## Proteome of human primary CD14+ blood monocytes exposed to Zika virus for 48 h [1-316 of 2849]

CD14+ monocytes from the blood of healthy donors were exposed in culture to a Colombian Zika virus isolate for 48 hours, then lysed for label-free proteomics. Zika is a mosquito-borne flavivirus that can reach the brain. Monocytes may carry it across blood vessel walls. Only a small subset of monocytes becomes productively infected, so the lysate is mostly from exposed but uninfected cells.

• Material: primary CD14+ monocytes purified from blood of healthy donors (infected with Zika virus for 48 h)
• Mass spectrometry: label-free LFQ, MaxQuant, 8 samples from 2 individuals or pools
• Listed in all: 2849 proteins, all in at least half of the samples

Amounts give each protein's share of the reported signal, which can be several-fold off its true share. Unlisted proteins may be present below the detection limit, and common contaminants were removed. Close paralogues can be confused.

• Vimentin (VIM) [P08670]: 2.8%
• Histone H4 (H4C1) [P62805]: 2.8%
• Actin, cytoplasmic 2 (ACTG1/ACTB) [P63261]: 2.3%
• Glyceraldehyde-3-phosphate dehydrogenase (GAPDH) [P04406]: 2%
• Pyruvate kinase PKM (PKM) [P14618]: 1.8%
• Plastin-2 (LCP1) [P13796]: 1.8%
• Elongation factor 1-alpha 1 (EEF1A1/EEF1A1P5) [P68104]: 1.7%
• Alpha-enolase (ENO1) [P06733]: 1.4%
• Protein S100-A8 (S100A8) [P05109]: 1.3%
• Annexin A2 (ANXA2/ANXA2P2) [P07355]: 1.2%
• Fructose-bisphosphate aldolase A (ALDOA) [P04075]: 1%
• Myeloperoxidase (MPO) [P05164]: 0.99%
• Filamin-A (FLNA) [P21333]: 0.93%
• Transketolase (TKT) [P29401]: 0.92%
• Phosphoglycerate kinase 1 (PGK1) [P00558]: 0.87%
• Annexin A1 (ANXA1) [P04083]: 0.78%
• Profilin-1 (PFN1) [P07737]: 0.77%
• Ferritin heavy chain (FTH1) [P02794]: 0.76%
• Myeloid cell nuclear differentiation antigen (MNDA) [P41218]: 0.72%
• Annexin A5 (ANXA5) [P08758]: 0.7%
• ATP synthase F(1) complex subunit beta, mitochondrial (ATP5F1B) [P06576]: 0.69%
• Cofilin-1 (CFL1) [P23528]: 0.67%
• Lysozyme C (LYZ) [P61626]: 0.65%
• Coronin-1A (CORO1A) [P31146]: 0.64%
• Annexin A6 (ANXA6) [P08133]: 0.64%
• Protein disulfide-isomerase (P4HB) [P07237]: 0.57%
• Superoxide dismutase [Mn], mitochondrial (SOD2) [P04179]: 0.57%
• Protein S100-A9 (S100A9) [P06702]: 0.55%
• Triosephosphate isomerase (TPI1) [P60174]: 0.54%
• Moesin (MSN) [P26038]: 0.51%
• Protein disulfide-isomerase A3 (PDIA3) [P30101]: 0.51%
• Myosin-9 (MYH9) [P35579]: 0.49%
• Deoxynucleoside triphosphate triphosphohydrolase SAMHD1 (SAMHD1) [Q9Y3Z3]: 0.47%
• 14-3-3 protein gamma (YWHAG) [P61981]: 0.46%
• Adenylyl cyclase-associated protein 1 (CAP1) [Q01518]: 0.46%
• ATP synthase F(1) complex subunit alpha, mitochondrial (ATP5F1A) [P25705]: 0.46%
• Clathrin heavy chain 1 (CLTC) [Q00610]: 0.45%
• Lamin-B1 (LMNB1) [P20700]: 0.42%
• Heat shock cognate 71 kDa protein (HSPA8) [P11142]: 0.41%
• Endoplasmic reticulum chaperone BiP (HSPA5) [P11021]: 0.41%
• Ferritin light chain (FTL) [P02792]: 0.41%
• Talin-1 (TLN1) [Q9Y490]: 0.4%
• Endoplasmin (HSP90B1) [P14625]: 0.39%
• Elongation factor 2 (EEF2) [P13639]: 0.39%
• Heterogeneous nuclear ribonucleoproteins A2/B1 (HNRNPA2B1) [P22626]: 0.39%
• 60 kDa heat shock protein, mitochondrial (HSPD1) [P10809]: 0.38%
• Neutral alpha-glucosidase AB (GANAB) [Q14697]: 0.37%
• Glutathione S-transferase P (GSTP1) [P09211]: 0.37%
• Histone H2B type 1-M (H2BC14/H2BC15/H2BC9/…) [Q99879]: 0.37%
• Leukocyte elastase inhibitor (SERPINB1) [P30740]: 0.37%
• Calreticulin (CALR) [P27797]: 0.36%
• L-lactate dehydrogenase A chain (LDHA) [P00338]: 0.36%
• Peptidyl-prolyl cis-trans isomerase A (PPIA) [P62937]: 0.36%
• Ubiquitin-ribosomal protein eS31 fusion protein (RPS27A/UBA52/UBB/…) [P62979]: 0.36%
• WD repeat-containing protein 1 (WDR1) [O75083]: 0.34%
• Rho GDP-dissociation inhibitor 2 (ARHGDIB) [P52566]: 0.33%
• 6-phosphogluconate dehydrogenase, decarboxylating (PGD) [P52209]: 0.33%
• Heterogeneous nuclear ribonucleoprotein U (HNRNPU) [Q00839]: 0.32%
• Transaldolase (TALDO1) [P37837]: 0.32%
• Plectin (PLEC) [Q15149]: 0.32%
• Histone H1.5 (H1-5) [P16401]: 0.31%
• Nicotinamide phosphoribosyltransferase (NAMPT) [P43490]: 0.31%
• Chloride intracellular channel protein 1 (CLIC1) [O00299]: 0.31%
• Heterogeneous nuclear ribonucleoprotein A1 (HNRNPA1/HNRNPA1L2) [P09651]: 0.29%
• Heterogeneous nuclear ribonucleoprotein K (HNRNPK) [P61978]: 0.28%
• Phosphoglycerate mutase 1 (PGAM1) [P18669]: 0.27%
• Dolichyl-diphosphooligosaccharide--protein glycosyltransferase subunit 1 (RPN1) [P04843]: 0.26%
• Integrin beta-2 (ITGB2) [P05107]: 0.26%
• Catalase (CAT) [P04040]: 0.26%
• Ras GTPase-activating-like protein IQGAP1 (IQGAP1) [P46940]: 0.26%
• Leukotriene A-4 hydrolase (LTA4H) [P09960]: 0.26%
• Fermitin family homolog 3 (FERMT3) [Q86UX7]: 0.25%
• Core histone macro-H2A.1 (MACROH2A1) [O75367]: 0.25%
• DNA-dependent protein kinase catalytic subunit (PRKDC) [P78527]: 0.25%
• Ubiquitin-like modifier-activating enzyme 1 (UBA1) [P22314]: 0.24%
• Liver carboxylesterase 1 (CES1) [P23141]: 0.24%
• Small ribosomal subunit protein uS3 (RPS3) [P23396]: 0.23%
• Heat shock protein HSP 90-beta (HSP90AB1) [P08238]: 0.23%
• L-lactate dehydrogenase B chain (LDHB) [P07195]: 0.23%
• Actin-related protein 2/3 complex subunit 1B (ARPC1B) [O15143]: 0.22%
• NADPH oxidase 2 (CYBB) [P04839]: 0.22%
• Actin-related protein 3 (ACTR3) [P61158]: 0.22%
• Macrophage-capping protein (CAPG) [P40121]: 0.22%
• Thymidine phosphorylase (TYMP) [P19971]: 0.22%
• Glutamate dehydrogenase 1, mitochondrial (GLUD1/GLUD2) [P00367]: 0.22%
• Cytoplasmic dynein 1 heavy chain 1 (DYNC1H1) [Q14204]: 0.21%
• Peptidyl-prolyl cis-trans isomerase B (PPIB) [P23284]: 0.21%
• Actin-related protein 2/3 complex subunit 2 (ARPC2) [O15144]: 0.21%
• Malate dehydrogenase, mitochondrial (MDH2) [P40926]: 0.21%
• Isocitrate dehydrogenase [NADP], mitochondrial (IDH2) [P48735]: 0.2%
• 14-3-3 protein zeta/delta (YWHAZ) [P63104]: 0.2%
• Thioredoxin-dependent peroxide reductase, mitochondrial (PRDX3) [P30048]: 0.2%
• X-ray repair cross-complementing protein 5 (XRCC5) [P13010]: 0.19%
• Glucose-6-phosphate isomerase (GPI) [P06744]: 0.19%
• Heat shock protein HSP 90-alpha (HSP90AA1) [P07900]: 0.19%
• Heterogeneous nuclear ribonucleoproteins C1/C2 (HNRNPC/HNRNPCL4/HNRNPCL1/…) [P07910]: 0.18%
• Guanine nucleotide-binding protein G(i) subunit alpha-2 (GNAI2) [P04899]: 0.18%
• Cathepsin B (CTSB) [P07858]: 0.18%
• Actin-related protein 2 (ACTR2) [P61160]: 0.18%
• Alpha-actinin-4 (ACTN4) [O43707]: 0.17%
• Small ribosomal subunit protein eS4, X isoform (RPS4X) [P62701]: 0.17%
• Dolichyl-diphosphooligosaccharide--protein glycosyltransferase subunit 2 (RPN2) [P04844]: 0.17%
• Tyrosine-protein phosphatase non-receptor type 6 (PTPN6) [P29350]: 0.17%
• Trifunctional enzyme subunit alpha, mitochondrial (HADHA) [P40939]: 0.17%
• Galectin-1 (LGALS1) [P09382]: 0.17%
• V-type proton ATPase catalytic subunit A (ATP6V1A) [P38606]: 0.16%
• Cathepsin D (CTSD) [P07339]: 0.16%
• Transitional endoplasmic reticulum ATPase (VCP) [P55072]: 0.16%
• X-ray repair cross-complementing protein 6 (XRCC6) [P12956]: 0.16%
• GTP-binding nuclear protein Ran (RAN) [P62826]: 0.16%
• Solute carrier family 25 member 3 (SLC25A3) [Q00325]: 0.16%
• Syntaxin-binding protein 2 (STXBP2) [Q15833]: 0.16%
• Ribonuclease inhibitor (RNH1) [P13489]: 0.16%
• Prelamin-A/C (LMNA) [P02545]: 0.15%
• Heterogeneous nuclear ribonucleoprotein M (HNRNPM) [P52272]: 0.15%
• Cytoskeleton-associated protein 4 (CKAP4) [Q07065]: 0.15%
• Aldehyde dehydrogenase, mitochondrial (ALDH2) [P05091]: 0.15%
• Coactosin-like protein (COTL1) [Q14019]: 0.15%
• Glucose-6-phosphate 1-dehydrogenase (G6PD) [P11413]: 0.15%
• Large ribosomal subunit protein uL4 (RPL4) [P36578]: 0.15%
• Plasminogen activator inhibitor 2 (SERPINB2) [P05120]: 0.15%
• Peroxiredoxin-1 (PRDX1) [Q06830]: 0.14%
• Tryptophan--tRNA ligase, cytoplasmic (WARS1) [P23381]: 0.14%
• Rab GDP dissociation inhibitor beta (GDI2) [P50395]: 0.14%
• Unconventional myosin-Ig (MYO1G) [B0I1T2]: 0.14%
• 14-3-3 protein beta/alpha (YWHAB) [P31946]: 0.14%
• Ras-related protein Rab-7a (RAB7A) [P51149]: 0.14%
• Neutrophil elastase (ELANE) [P08246]: 0.14%
• Calnexin (CANX) [P27824]: 0.14%
• Monocyte differentiation antigen CD14 (CD14) [P08571]: 0.14%
• Major vault protein (MVP) [Q14764]: 0.13%
• Protein disulfide-isomerase A6 (PDIA6) [Q15084]: 0.13%
• Elongation factor 1-gamma (EEF1G) [P26641]: 0.13%
• Stress-70 protein, mitochondrial (HSPA9) [P38646]: 0.13%
• Histone H3.1 (H3C1/H3-4/H3-5) [P68431]: 0.13%
• Tubulin beta chain (TUBB) [P07437]: 0.13%
• Small ribosomal subunit protein uS2 (RPSA) [P08865]: 0.13%
• Translocator protein (TSPO) [P30536]: 0.13%
• Prohibitin-2 (PHB2) [Q99623]: 0.13%
• Dihydropyrimidinase-related protein 2 (DPYSL2) [Q16555]: 0.13%
• Aconitate hydratase, mitochondrial (ACO2) [Q99798]: 0.13%
• Trifunctional enzyme subunit beta, mitochondrial (HADHB) [P55084]: 0.13%
• Protein disulfide-isomerase A4 (PDIA4) [P13667]: 0.13%
• Glutathione peroxidase 1 (GPX1) [P07203]: 0.12%
• Large ribosomal subunit protein uL10 (RPLP0/RPLP0P6) [P05388]: 0.12%
• Cytochrome c oxidase subunit 2 (MT-CO2) [P00403]: 0.12%
• Ras-related C3 botulinum toxin substrate 2 (RAC2) [P15153]: 0.12%
• Peroxisomal multifunctional enzyme type 2 (HSD17B4) [P51659]: 0.12%
• Cytochrome b-c1 complex subunit 2, mitochondrial (UQCRC2) [P22695]: 0.12%
• Heat shock 70 kDa protein 1B (HSPA1B/HSPA1A) [P0DMV9]: 0.12%
• Receptor-type tyrosine-protein phosphatase C (PTPRC) [P08575]: 0.12%
• Poly(rC)-binding protein 1 (PCBP1) [Q15365]: 0.12%
• Neutrophil cytosol factor 2 (NCF2) [P19878]: 0.12%
• ATP-citrate synthase (ACLY) [P53396]: 0.12%
• Unconventional myosin-If (MYO1F) [O00160]: 0.12%
• Tyrosine-protein kinase SYK (SYK) [P43405]: 0.12%
• T-complex protein 1 subunit eta (CCT7) [Q99832]: 0.12%
• Flavin reductase (NADPH) (BLVRB) [P30043]: 0.11%
• Small ribosomal subunit protein uS4 (RPS9) [P46781]: 0.11%
• Cell division control protein 42 homolog (CDC42) [P60953]: 0.11%
• Integrin alpha-M (ITGAM) [P11215]: 0.11%
• Sulfide:quinone oxidoreductase, mitochondrial (SQOR) [Q9Y6N5]: 0.11%
• Small ribosomal subunit protein RACK1 (RACK1) [P63244]: 0.11%
• Large ribosomal subunit protein eL8 (RPL7A) [P62424]: 0.11%
• Polypyrimidine tract-binding protein 1 (PTBP1) [P26599]: 0.11%
• T-complex protein 1 subunit theta (CCT8) [P50990]: 0.11%
• Prohibitin 1 (PHB1) [P35232]: 0.11%
• Programmed cell death 6-interacting protein (PDCD6IP) [Q8WUM4]: 0.11%
• Heterogeneous nuclear ribonucleoprotein L (HNRNPL) [P14866]: 0.11%
• Cytochrome b-245 light chain (CYBA) [P13498]: 0.11%
• Small ribosomal subunit protein uS5 (RPS2) [P15880]: 0.11%
• V-type proton ATPase subunit B, brain isoform (ATP6V1B2) [P21281]: 0.11%
• ATP-dependent RNA helicase A (DHX9) [Q08211]: 0.11%
• N-acetyl-D-glucosamine kinase (NAGK) [Q9UJ70]: 0.11%
• Hexokinase-1 (HK1) [P19367]: 0.1%
• Aminopeptidase N (ANPEP) [P15144]: 0.1%
• 14-3-3 protein epsilon (YWHAE) [P62258]: 0.1%
• Elongation factor Tu, mitochondrial (TUFM) [P49411]: 0.1%
• F-actin-capping protein subunit beta (CAPZB) [P47756]: 0.1%
• Very long-chain specific acyl-CoA dehydrogenase, mitochondrial (ACADVL) [P49748]: 0.099%
• Vacuolar protein sorting-associated protein 35 (VPS35) [Q96QK1]: 0.099%
• Non-selective voltage-gated ion channel VDAC1 (VDAC1) [P21796]: 0.099%
• Large ribosomal subunit protein uL30 (RPL7) [P18124]: 0.098%
• Glutathione S-transferase omega-1 (GSTO1) [P78417]: 0.098%
• Citrate synthase, mitochondrial (CS) [O75390]: 0.098%
• Actin-related protein 2/3 complex subunit 4 (ARPC4) [P59998]: 0.098%
• T-complex protein 1 subunit gamma (CCT3) [P49368]: 0.097%
• Alpha-actinin-1 (ACTN1) [P12814]: 0.097%
• Staphylococcal nuclease domain-containing protein 1 (SND1) [Q7KZF4]: 0.097%
• Heterogeneous nuclear ribonucleoprotein D0 (HNRNPD) [Q14103]: 0.097%
• Importin subunit beta-1 (KPNB1) [Q14974]: 0.096%
• Splicing factor, proline- and glutamine-rich (SFPQ) [P23246]: 0.095%
• Heterogeneous nuclear ribonucleoprotein A3 (HNRNPA3) [P51991]: 0.095%
• Small ribosomal subunit protein eS1 (RPS3A) [P61247]: 0.095%
• Small ribosomal subunit protein uS9 (RPS16) [P62249]: 0.093%
• Myosin light polypeptide 6 (MYL6) [P60660]: 0.092%
• Eukaryotic initiation factor 4A-I (EIF4A1) [P60842]: 0.092%
• Cathepsin S (CTSS) [P25774]: 0.091%
• Small ribosomal subunit protein uS13 (RPS18) [P62269]: 0.091%
• ERO1-like protein alpha (ERO1A) [Q96HE7]: 0.09%
• Non-POU domain-containing octamer-binding protein (NONO) [Q15233]: 0.09%
• Eukaryotic translation initiation factor 5A-1 (EIF5A/EIF5AL1/EIF5A2) [P63241]: 0.09%
• T-complex protein 1 subunit alpha (TCP1) [P17987]: 0.089%
• T-complex protein 1 subunit beta (CCT2) [P78371]: 0.089%
• Peroxiredoxin-6 (PRDX6) [P30041]: 0.089%
• Dolichyl-diphosphooligosaccharide--protein glycosyltransferase 48 kDa subunit (DDOST) [P39656]: 0.089%
• Integrin alpha-X (ITGAX) [P20702]: 0.088%
• NAD(P) transhydrogenase, mitochondrial (NNT) [Q13423]: 0.088%
• Large ribosomal subunit protein uL3 (RPL3) [P39023]: 0.086%
• 3-ketoacyl-CoA thiolase, mitochondrial (ACAA2) [P42765]: 0.086%
• T-complex protein 1 subunit zeta (CCT6A) [P40227]: 0.084%
• Non-selective voltage-gated ion channel VDAC2 (VDAC2) [P45880]: 0.083%
• Adenylate kinase 2, mitochondrial (AK2) [P54819]: 0.083%
• Coatomer subunit alpha (COPA) [P53621]: 0.083%
• Purine nucleoside phosphorylase (PNP) [P00491]: 0.083%
• Large ribosomal subunit protein uL5 (RPL11) [P62913]: 0.082%
• Histone H3.2 (H3C15) [Q71DI3]: 0.082%
• SUN domain-containing protein 2 (SUN2) [Q9UH99]: 0.081%
• Proteasome activator complex subunit 2 (PSME2) [Q9UL46]: 0.081%
• Calpain-2 catalytic subunit (CAPN2) [P17655]: 0.081%
• Vasodilator-stimulated phosphoprotein (VASP) [P50552]: 0.081%
• Neutrophil cytosol factor 1 (NCF1/NCF1B/NCF1C) [P14598]: 0.081%
• Hexokinase-3 (HK3) [P52790]: 0.081%
• Rho-related GTP-binding protein RhoG (RHOG) [P84095]: 0.081%
• Polyunsaturated fatty acid 5-lipoxygenase (ALOX5) [P09917]: 0.08%
• CYFIP-related Rac1 interactor B (CYRIB) [Q9NUQ9]: 0.08%
• Malate dehydrogenase, cytoplasmic (MDH1) [P40925]: 0.08%
• Delta(3,5)-Delta(2,4)-dienoyl-CoA isomerase, mitochondrial (ECH1) [Q13011]: 0.079%
• Proteasome activator complex subunit 1 (PSME1) [Q06323]: 0.079%
• Rho GTPase-activating protein 1 (ARHGAP1) [Q07960]: 0.078%
• T-complex protein 1 subunit delta (CCT4) [P50991]: 0.078%
• Gamma-interferon-inducible lysosomal thiol reductase (IFI30) [P13284]: 0.078%
• Large ribosomal subunit protein eL20 (RPL18A) [Q02543]: 0.078%
• Cytochrome b-c1 complex subunit 1, mitochondrial (UQCRC1) [P31930]: 0.078%
• ATP synthase peripheral stalk subunit b, mitochondrial (ATP5PB) [P24539]: 0.077%
• Pre-mRNA-processing-splicing factor 8 (PRPF8) [Q6P2Q9]: 0.077%
• Small ribosomal subunit protein uS17 (RPS11) [P62280]: 0.077%
• Long-chain-fatty-acid--CoA ligase 1 (ACSL1) [P33121]: 0.076%
• Isocitrate dehydrogenase [NADP] cytoplasmic (IDH1) [O75874]: 0.076%
• Sodium/potassium-transporting ATPase subunit alpha-1 (ATP1A1) [P05023]: 0.076%
• Cathepsin G (CTSG) [P08311]: 0.075%
• Ficolin-1 (FCN1) [O00602]: 0.075%
• Tripeptidyl-peptidase 1 (TPP1) [O14773]: 0.074%
• Actin-related protein 2/3 complex subunit 3 (ARPC3) [O15145]: 0.074%
• Hematopoietic lineage cell-specific protein (HCLS1) [P14317]: 0.073%
• F-actin-capping protein subunit alpha-1 (CAPZA1) [P52907]: 0.073%
• Serpin B9 (SERPINB9) [P50453]: 0.073%
• Cytosol aminopeptidase (LAP3) [P28838]: 0.073%
• ATP synthase F(1) complex subunit gamma, mitochondrial (ATP5F1C) [P36542]: 0.073%
• Rho GDP-dissociation inhibitor 1 (ARHGDIA) [P52565]: 0.073%
• Small ribosomal subunit protein uS8 (RPS15A) [P62244]: 0.072%
• Small ribosomal subunit protein eS7 (RPS7) [P62081]: 0.072%
• BTB/POZ domain-containing protein KCTD12 (KCTD12) [Q96CX2]: 0.072%
• Coagulation factor XIII A chain (F13A1) [P00488]: 0.071%
• UDP-glucose:glycoprotein glucosyltransferase 1 (UGGT1) [Q9NYU2]: 0.071%
• Large ribosomal subunit protein uL16 (RPL10) [P27635]: 0.071%
• Electron transfer flavoprotein subunit alpha, mitochondrial (ETFA) [P13804]: 0.071%
• Perilipin-3 (PLIN3) [O60664]: 0.07%
• HLA class II histocompatibility antigen, DR alpha chain (HLA-DRA) [P01903]: 0.07%
• Parkinson disease protein 7 (PARK7) [Q99497]: 0.07%
• Proliferation-associated protein 2G4 (PA2G4) [Q9UQ80]: 0.07%
• ATP synthase peripheral stalk subunit OSCP, mitochondrial (ATP5PO) [P48047]: 0.07%
• ATP-dependent 6-phosphofructokinase, liver type (PFKL) [P17858]: 0.07%
• Succinate dehydrogenase [ubiquinone] flavoprotein subunit, mitochondrial (SDHA) [P31040]: 0.069%
• Dedicator of cytokinesis protein 2 (DOCK2) [Q92608]: 0.069%
• Phospholipase B-like 1 (PLBD1) [Q6P4A8]: 0.068%
• Caspase-1 (CASP1) [P29466]: 0.068%
• Delta(14)-sterol reductase LBR (LBR) [Q14739]: 0.068%
• Ras GTPase-activating-like protein IQGAP2 (IQGAP2) [Q13576]: 0.068%
• Neuroblast differentiation-associated protein AHNAK (AHNAK) [Q09666]: 0.067%
• Non-selective voltage-gated ion channel VDAC3 (VDAC3) [Q9Y277]: 0.067%
• Gamma-interferon-inducible protein 16 (IFI16) [Q16666]: 0.067%
• Carnitine O-palmitoyltransferase 1, liver isoform (CPT1A) [P50416]: 0.066%
• Nucleophosmin (NPM1) [P06748]: 0.066%
• SH3 domain-binding glutamic acid-rich-like protein 3 (SH3BGRL3) [Q9H299]: 0.066%
• C-1-tetrahydrofolate synthase, cytoplasmic (MTHFD1) [P11586]: 0.066%
• Serine/threonine-protein phosphatase 2A 65 kDa regulatory subunit A alpha isoform (PPP2R1A) [P30153]: 0.065%
• ADP/ATP translocase 2 (SLC25A5) [P05141]: 0.065%
• Large ribosomal subunit protein eL14 (RPL14) [P50914]: 0.064%
• Large ribosomal subunit protein uL18 (RPL5) [P46777]: 0.064%
• Twinfilin-2 (TWF2) [Q6IBS0]: 0.064%
• Vesicle-fusing ATPase (NSF) [P46459]: 0.064%
• Calpain-1 catalytic subunit (CAPN1) [P07384]: 0.063%
• Adenine phosphoribosyltransferase (APRT) [P07741]: 0.063%
• Eukaryotic initiation factor 4A-III (EIF4A3) [P38919]: 0.062%
• Small ribosomal subunit protein eS8 (RPS8) [P62241]: 0.062%
• Reticulon-4 (RTN4) [Q9NQC3]: 0.062%
• ATP-dependent RNA helicase DDX3X (DDX3X/DDX3Y) [O00571]: 0.062%
• Growth factor receptor-bound protein 2 (GRB2) [P62993]: 0.062%
• Ras-related protein Rab-14 (RAB14) [P61106]: 0.062%
• Small ribosomal subunit protein uS15 (RPS13) [P62277]: 0.062%
• Vesicular integral-membrane protein VIP36 (LMAN2) [Q12907]: 0.062%
• Signal transducer and activator of transcription 1-alpha/beta (STAT1) [P42224]: 0.061%
• Large ribosomal subunit protein uL6 (RPL9) [P32969]: 0.061%
• Coatomer subunit beta (COPB1) [P53618]: 0.061%
• Endoplasmic reticulum resident protein 29 (ERP29) [P30040]: 0.061%
• Mitogen-activated protein kinase 1 (MAPK1) [P28482]: 0.061%
• Glutamine synthetase (GLUL) [P15104]: 0.061%
• 26S proteasome non-ATPase regulatory subunit 2 (PSMD2) [Q13200]: 0.061%
• Large ribosomal subunit protein eL15 (RPL15) [P61313]: 0.06%
• Interleukin enhancer-binding factor 2 (ILF2) [Q12905]: 0.06%
• Gelsolin (GSN) [P06396]: 0.06%
• Coronin-7 (CORO7) [P57737]: 0.06%
• Kynureninase (KYNU) [Q16719]: 0.059%
• cAMP-dependent protein kinase type I-alpha regulatory subunit (PRKAR1A) [P10644]: 0.059%
• Transgelin-2 (TAGLN2) [P37802]: 0.059%
• Nucleolin (NCL) [P19338]: 0.059%
• Glutathione S-transferase kappa 1 (GSTK1) [Q9Y2Q3]: 0.058%
• Ras-related protein Rab-11B (RAB11B/RAB11A) [Q15907]: 0.058%
• NAD-dependent malic enzyme, mitochondrial (ME2) [P23368]: 0.058%
• Aminopeptidase B (RNPEP) [Q9H4A4]: 0.058%
• Thromboxane-A synthase (TBXAS1) [P24557]: 0.058%
• Heterogeneous nuclear ribonucleoprotein A0 (HNRNPA0) [Q13151]: 0.058%
• Heterogeneous nuclear ribonucleoprotein F (HNRNPF) [P52597]: 0.057%
• RNA-binding protein Raly (RALY) [Q9UKM9]: 0.057%
• MICOS complex subunit MIC60 (IMMT) [Q16891]: 0.057%

The most abundant proteins are a typical myeloid set: vimentin, actin, glycolytic enzymes, S100A8 and S100A9, myeloperoxidase, lysozyme and MNDA. Adhesion and cytoskeletal proteins such as filamin-A, talin-1 and myosin-9 also rank high, as does the endocytic coat protein clathrin heavy chain. No Zika virus proteins were detected, because the search used only a human database. The replicates are repeated samples from only two donors, so they do not capture donor-to-donor variation.